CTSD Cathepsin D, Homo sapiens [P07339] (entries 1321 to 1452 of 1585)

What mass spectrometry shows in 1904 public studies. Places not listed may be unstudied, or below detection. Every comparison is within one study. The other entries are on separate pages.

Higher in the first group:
14 days on 2D polystyrene vs day 0, in CD34-positive hematopoietic stem cells from mobilized peripheral blood of healthy donors, expanded in vitro: 2.4-fold (n=4)
14 days on 3D PDMS scaffolds vs day 0, in CD34-positive hematopoietic stem cells from mobilized peripheral blood of healthy donors, expanded in vitro: 2.4-fold (n=4)
day 12 of HC3X differentiation vs day 0 undifferentiated, in human induced pluripotent stem cells undergoing hepatogenic differentiation: 3.4-fold (n=4)
day 20 of HC3X differentiation vs day 0 undifferentiated, in human induced pluripotent stem cells undergoing hepatogenic differentiation: 2.4-fold (n=4)
venetoclax-azacitidine resistant subline vs parental, in human HL-60 acute myeloid leukemia cells: 3.8-fold (n=4)
ATRA (10 µM, 72 h) vs no ATRA, wild type, in human HL-60 cells: 9.8-fold (n=2)
sodium butyrate (0.5 mM, 5 days) vs undifferentiated, in human HL-60 clone 15 cells: 1.9-fold (n=4)
sodium butyrate plus IL-5 (5 days) vs undifferentiated, in human HL-60 clone 15 cells: 1.6-fold (n=4)
PHD2 and GSTP1 double knockout vs control, in human HT29 colorectal cancer cells: 2.4-fold (n=3)
ionizing radiation-induced senescence vs proliferating cells, in human hTERT RPE-1 retinal pigment epithelial cells: 2.1-fold (n=4)
day 7 vs day 0 of differentiation, in human imBMEP-A immortalized bone marrow erythroid progenitor cells: 2.6-fold (n=8)
induced hepatocytes vs iPSCs, both control, in induced hepatocytes differentiated from human iPSCs in culture vs human induced pluripotent stem cells: 3.3-fold (n=5)
9 days of differentiation vs undifferentiated iPSCs, in human iPSC-derived NGN2-induced glial-free excitatory neurons (igNeurons) differentiated from iPSCs: 1.6-fold (n=3)
day 7 of neuronal induction vs undifferentiated iPSCs, in human iPSC-derived cells carrying doxycycline-inducible NGN2, cultured feeder-free: 1.8-fold (n=3)
day 14 of neuronal induction vs undifferentiated iPSCs, in human iPSC-derived cells carrying doxycycline-inducible NGN2, cultured feeder-free: 1.5-fold (n=3)
pro-fibrotic conditions (no bFGF, higher seeding density) vs control (bFGF), in decellularized extracellular matrix deposited by iPSC-derived cardiac fibroblasts: 4.5-fold (n=3)
day 17 of differentiation vs day 0, in human induced pluripotent stem cells differentiated into keratinocytes in culture: 2.3-fold (n=5)
day 7 of differentiation vs day 0 iPSCs, in human Ff-I01 iPSCs differentiated into hepatocyte-like cells in 2D culture: 1.4-fold (n=3)
day 9 of differentiation vs day 0 iPSCs, in human Ff-I01 iPSCs differentiated into hepatocyte-like cells in 2D culture: 2.2-fold (n=3)
day 11 of differentiation vs day 0 iPSCs, in human Ff-I01 iPSCs differentiated into hepatocyte-like cells in 2D culture: 2.5-fold (n=3)
day 13 of differentiation vs day 0 iPSCs, in human Ff-I01 iPSCs differentiated into hepatocyte-like cells in 2D culture: 3.8-fold (n=3); this study has 2 more such comparisons
basal-out suspension culture vs Matrigel culture, both in differentiation medium for 6 days, in human jejunal enteroids derived from adult stem cells: 1.9-fold (n=4)
apical-out suspension culture vs Matrigel culture, both in differentiation medium for 6 days, in human jejunal enteroids derived from adult stem cells: 2.4-fold (n=4)
CTL019 CAR-T cells (3 days) vs no CAR-T cells, non-targeting control, in human JeKo-1 mantle cell lymphoma cells with CRISPR activation: 1.9-fold (n=3)
PMA vs untreated, in SNORD127-inactivated cells, in human K562 cells with SNORD127 gene inactivated: 1.6-fold (n=3)
PMA vs untreated, in SNORD91A-inactivated cells, in human K562 cells with SNORD91A gene inactivated: 1.7-fold (n=4)
chromophobe renal cell carcinoma tumour vs adjacent healthy kidney tissue, in adjacent non-tumour kidney tissue from patients with chromophobe renal cell carcinoma: 5.4-fold (n=10)
differentiation day 1 (24 h) vs proliferating myoblasts (day -1), in immortalized human KM155C25 skeletal muscle satellite cells: 1.7-fold (n=3)
differentiation day 2 (48 h) vs proliferating myoblasts (day -1), in immortalized human KM155C25 skeletal muscle satellite cells: 1.7-fold (n=3)
differentiation day 3 (72 h) vs proliferating myoblasts (day -1), in immortalized human KM155C25 skeletal muscle satellite cells: 1.4-fold (n=3)
differentiation day 4 (96 h) vs proliferating myoblasts (day -1), in immortalized human KM155C25 skeletal muscle satellite cells: 1.3-fold (n=3)
severe alcohol-related hepatitis vs healthy liver, in RIPA-soluble protein fraction of human liver tissue: 4-fold (n=11)
severe alcohol-related hepatitis vs alcohol-related cirrhosis, in RIPA-soluble protein fraction of human liver tissue: 3.6-fold (n=12)
severe alcohol-related hepatitis vs healthy liver, in RIPA-insoluble protein fraction of human liver tissue: 2.8-fold (n=11)
severe alcohol-related hepatitis vs alcohol-related cirrhosis, in RIPA-insoluble protein fraction of human liver tissue: 2.3-fold (n=11)
apalutamide-resistant vs parental, in human LNCaP prostate cancer cells grown as 3D organoids in matrix: 1.7-fold (n=4)
10 nM R1881 vs ethanol vehicle, in human LNCaP cells grown in charcoal-stripped serum medium: 2.4-fold (n=3)
day 15 of differentiation vs day 0, wild type, in human LUHMES cells differentiated towards neurons in culture: 2.3-fold (n=3)
CL1-5 cell line vs CL1-0 cell line, in membrane proteins from human lung adenocarcinoma cell lines: 3.9-fold (n=3)
M1 macrophages vs monocytes, in monocyte-derived myeloid cells from healthy human blood donors vs monocytes from healthy human blood donors: 9-fold (n=3)
M2 macrophages vs monocytes, in monocyte-derived myeloid cells from healthy human blood donors vs monocytes from healthy human blood donors: 6.4-fold (n=3)
Melbourne Medium vs conventional DMEM, both in 2D culture, in human MCF-7 breast cancer cells: 1.5-fold (n=4)
palbociclib (7 days) vs DMSO, in serum-containing medium, in human MDA-MB-231 breast cancer cells: 1.9-fold (n=2)
palbociclib (7 days) vs DMSO, serum-free medium for the last 24 h, in human MDA-MB-231 breast cancer cells: 1.6-fold (n=3)
500 nM HSND80 (24 h) vs DMSO, in human MDA-MB-231 breast cancer cells: 1.7-fold (n=4)
radioresistant vs parental (radiosensitive), in human MDA-MB-231 triple-negative breast cancer cells: 4.8-fold (n=3)
formalin-fixed paraffin-embedded vs fresh frozen preservation, in WHO grade I meningioma tumour tissue from patients: 3.7-fold (n=8)
doxycycline-induced EWSR1-FLI1 knockdown vs untreated, in human MHH-ES-1 Ewing sarcoma cells with doxycycline-inducible EWSR1-FLI1 shRNA: 1.9-fold (n=3)
0.5 µM decitabine vs untreated, in human MOLM-13 acute myeloid leukemia cells: 2.4-fold (n=4)
IGF1 supplementation vs none, day 7 of differentiation, in primary human myotubes differentiated in culture from skeletal muscle myoblasts in serum-free medium: 1.7-fold (n=4)
IGF1 supplementation vs none, day 8 of differentiation, in primary human myotubes differentiated in culture from skeletal muscle myoblasts in serum-free medium: 2-fold (n=4)
IGF1 supplementation vs none, day 9 of differentiation, in primary human myotubes differentiated in culture from skeletal muscle myoblasts in serum-free medium: 1.8-fold (n=4)
IGF1 supplementation vs none, day 10 of differentiation, in primary human myotubes differentiated in culture from skeletal muscle myoblasts in serum-free medium: 1.7-fold (n=4)
ALKAL2 with lorlatinib vs ALKAL2 alone, 24 h, in human NB1 neuroblastoma cells: 1.5-fold (n=2)
DOT1L inhibitor plus EZH2 inhibitor vs DMSO, in human OCI-Ly18 diffuse large B cell lymphoma cells: 1.7-fold (n=4)
radioresistant OE33R vs parental radiosensitive OE33P, in human OE33 oesophageal adenocarcinoma cells: 2.2-fold (n=4)
RMC-7977 (168 h) vs DMSO, in human PANC-1 pancreatic cancer cells: 2-fold (n=3)
acinar cell carcinoma vs normal, in formalin-fixed paraffin-embedded pancreas tissue from people: 1.9-fold (n=9)
pancreatic ductal adenocarcinoma vs normal, in formalin-fixed paraffin-embedded pancreas tissue from people: 1.8-fold (n=9)
sotorasib (3 days) vs DMSO, in human pancreatic ductal adenocarcinoma cells: 1.7-fold (n=3)
sotorasib plus JWJ-01-306 vs sotorasib alone (3 days), in human pancreatic ductal adenocarcinoma cells: 1.6-fold (n=3)
long-term zinc treatment vs untreated, in human PC-3 prostate cancer cells: 2.1-fold (n=3)
IL-1β priming vs unprimed, in conditioned medium of placenta-derived mesenchymal stromal cells from human donors: 1.7-fold (n=3)
day 3 vs day 0 of neuronal induction, 2D culture, in human ReNcell neural stem cells differentiated into neurons: 1.7-fold (n=2)
day 18 vs day 0 of neuronal induction, 2D culture, in human ReNcell neural stem cells differentiated into neurons: 1.9-fold (n=2)
day 3 vs day 0 of neuronal induction, 3D culture, in human ReNcell neural stem cells differentiated into neurons: 1.5-fold (n=2)
palbociclib 6 days vs 2 days, in human RPE1 cells arrested in G1 with palbociclib: 1.4-fold (n=3)
ADAMTS9 knockout vs wild type, in human RPE-1 cell lysates: 1.4-fold (n=4)
retinoic acid (7 days) vs vehicle, in human SH-SY5Y neuroblastoma cells: 3.2-fold (n=3)
FT671 vs DMSO, undifferentiated, in human SH-SY5Y neuroblastoma cells: 1.8-fold (n=3)
differentiation for 10 days vs undifferentiated, wild type, in human SH-SY5Y neuroblastoma cells: 2.6-fold (n=3)
14 days of knee-brace immobilization vs baseline, in vastus lateralis muscle of healthy young men: 1.5-fold (n=18)
doxycycline-induced EWSR1-FLI1 knockdown vs untreated, in human SK-ES-1 Ewing sarcoma cells with doxycycline-inducible EWSR1-FLI1 shRNA: 1.5-fold (n=3)
psoriatic lesional skin vs healthy skin, in skin biopsies of human volunteers and psoriasis patients: 1.6-fold (n=5)
abrocitinib 4 weeks vs before treatment, lesional skin, in skin tape strips from adults with moderate-to-severe atopic dermatitis, abrocitinib arm: 2.9-fold (n=11)
primary ciliary dyskinesia vs cystic fibrosis before therapy, in sputum of adults and adolescents: 2.9-fold (n=29)
primary ciliary dyskinesia vs cystic fibrosis on elexacaftor/tezacaftor/ivacaftor therapy, in sputum of adults and adolescents: 1.9-fold (n=29)
FB23-2 (8 µM, 24 h) vs DMSO, in patient-derived SU-DIPGXIII diffuse midline glioma cells: 2.2-fold (n=3)
PMA (24 h) vs untreated, in CAPN2 knockout cells, in human CAPN2-knockout THP-1 cells: 2.8-fold (n=4)
M1 polarisation (IFN-γ and LPS) vs unpolarised M0, in serum-free conditioned medium from PMA-differentiated human THP-1 macrophages: 2.4-fold (n=3)
PMA-differentiated M0 macrophages vs undifferentiated THP-1 monocytes, in PMA-differentiated human THP-1 macrophages vs human THP-1 cells: 16-fold (n=3)
TNF plus Smac mimetic plus IDN-6556 (3 h) vs untreated, in culture supernatant of human U937 cells: 2.9-fold (n=4)
IDN-6556 added to TNF plus Smac mimetic (3 h), in culture supernatant of human U937 cells: 2.5-fold (n=4)
recipients 4 weeks after transplantation vs donors before transplantation, in urine of people in living kidney transplantation: 2.6-fold (n=23)
recipients 1 year after transplantation vs donors before transplantation, in urine of people in living kidney transplantation: 2.5-fold (n=4)
reconditioning with whole blood vs decellularized, in tissue-engineered human veins: 2-fold (n=15)
TA shRNA knockdown vs no knockdown, both with doxycycline for 9 days, in human WaGa Merkel cell carcinoma cells: 2.2-fold (n=3)
TA shRNA knockdown vs wild type (10 days), in human WaGa Merkel cell carcinoma cells: 1.6-fold (n=3)
GRASP55 knockout vs wild type, in secreted proteins in culture medium of human WI-26 fibroblasts: 3-fold (n=4)
aging vs control, in human WI-38 fibroblast cells: 2.9-fold

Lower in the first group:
22Rv1 prostate cancer cells vs benign RWPE-1 cells, both in MEM, in human 22Rv1 prostate cancer cells vs human RWPE-1 benign prostate epithelial cells: 1.6-fold (n=3)
SARS-CoV-2 infection (24 h) vs uninfected, in human A549-ACE2 cells: 1.4-fold (n=2)
ulcerative colitis affected area vs control, in ascending colon biopsies from pediatric patients: 1.6-fold (n=30)
12 months of age vs 3 months of age, in serum from infants in a mother-infant cohort: 2.8-fold (n=22)
adipogenic differentiation (14 days) vs undifferentiated, in human bone marrow-derived mesenchymal stromal cells expanded in culture: 1.6-fold (n=5)
novel reassortant OROV infection vs mock, in brain organoids derived from human induced pluripotent stem cells: 1.7-fold (n=3)
BT-549 triple-negative breast cancer cells vs non-tumorigenic MCF-10A cells, in human BT-549 breast cancer cells vs human MCF-10A breast epithelial cells: 11-fold (n=9)
3D culture vs 2D culture, in human C3A hepatocellular carcinoma cells: 2.8-fold (n=3)
ERRα shRNA knockdown vs control shRNA, in human Caki-1 clear cell renal carcinoma cells: 2.6-fold (n=3)
SARS-CoV-2 infection (24 h) vs mock, in human Calu-3 cells: 1.8-fold (n=3)
alpha variant SARS-CoV-2 (3 days) vs not infected, in human Calu-3 lung adenocarcinoma cells: 1.4-fold (n=3)
ancestral SARS-CoV-2 (7 days) vs UV-inactivated ancestral virus, in human Calu-3 lung adenocarcinoma cells: 1.4-fold (n=3)
ancestral SARS-CoV-2 (7 days) vs not infected, in human Calu-3 lung adenocarcinoma cells: 1.4-fold (n=3)
alpha variant SARS-CoV-2 (7 days) vs not infected, in human Calu-3 lung adenocarcinoma cells: 1.5-fold (n=3)
development group (neonates and infants) vs children and adults, in brain microvessels isolated from post-mortem human cortex: 7.5-fold (n=10)
day 43 vs day 0 of differentiation, in human cerebral organoids derived from stem cells: 1.4-fold (n=4)
day 70 vs day 0 of differentiation, in human cerebral organoids derived from stem cells: 1.3-fold (n=4)
day 120 vs day 0 of differentiation, in human cerebral organoids derived from stem cells: 1.4-fold (n=4)
1% blood spike-in vs no blood, in cerebrospinal fluid from human donors: 2.1-fold (n=4)
Plasmax vs DMEM culture medium, in human CRL-1620 brain cancer cells: 4.1-fold (n=3)
cysteine vs untreated, in human cultured cells: 1.5-fold (n=3)
invasive carcinoma vs FOXJ1-negative epithelium, in laser-microdissected epithelial cells from human fallopian tube lesions and high-grade serous carcinoma: 1.8-fold (n=6)
HSV-1 RF (3 h) vs mock, in nuclear fraction of primary human foreskin fibroblasts: 1.8-fold (n=3)
HSV-1 infection 48 h vs 0 h, in human gingival fibroblasts cultured in vitro: 1.5-fold (n=3)
LAMP2A knockdown vs control, in patient-derived human glioblastoma stem cells: 1.6-fold (n=4)
UVA irradiation (24 h) vs unirradiated, in human HaCaT keratinocyte cell line: 1.5-fold (n=5)
filaggrin shRNA knockdown vs scrambled shRNA control, in human HaCaT keratinocyte cells transduced with lentiviral shRNA: 2-fold (n=4)
TSPAN2 overexpression vs CD63 overexpression, in extracellular vesicles from human HEK-293T cells: 63-fold (n=3)
PNPLA3-I148M vs wild-type PNPLA3, in human Hep3B hepatoma cells with endogenous PNPLA3 (HiBiT-tagged): 1.3-fold (n=8)
5 µM tebufenpyrad (24 h) vs DMSO solvent control, in culture medium of differentiated human HepaRG cells: 2-fold (n=3)
10 µM tebufenpyrad (24 h) vs DMSO solvent control, in culture medium of differentiated human HepaRG cells: 5.1-fold (n=3)
10 µM tebufenpyrad vs DMSO solvent control, 8 h, in culture medium of differentiated human HepaRG cells: 1.6-fold (n=3)
10 µM tebufenpyrad vs DMSO solvent control, 24 h, in culture medium of differentiated human HepaRG cells: 2.8-fold (n=3)
HNF4A DNA-binding domain deletion vs wild type, at day 16, in immature hepatocytes (day 16 of differentiation) derived from human embryonic stem cells: 2-fold (n=4)
Torin2 (24 h) vs DMSO, in human HMC3 microglial cells: 1.6-fold (n=3)
5 uM alpha-amanitin (24 h) vs DMSO control, in secretome (conditioned medium) of human Huh-7 cells: 2-fold (n=2)
TNFα and IL-1β stimulation (14 days) vs unstimulated, in small extracellular vesicles from the supernatant of human iPSC-derived astrocytes: 2-fold (n=5)
passage 0 vs day 17 of differentiation, in human induced pluripotent stem cells differentiated into keratinocytes in culture: 2.1-fold (n=5)
IFNγ plus LPS (48 h) vs untreated, in macrophages differentiated from human induced pluripotent stem cells: 2-fold (n=3)
IFNγ plus LPS vs IL-4 (48 h), in macrophages differentiated from human induced pluripotent stem cells: 1.8-fold (n=3)
HSV-1 (MOI 0.1, 5 days) vs mock infection, in human iPSC-derived (KOLF2.1J) neurons differentiated for 21 days: 1.6-fold (n=3)
chronic BRAF-inhibitor resistant vs parental, both DMSO-treated, in human K029A melanoma cells: 7.6-fold (n=3)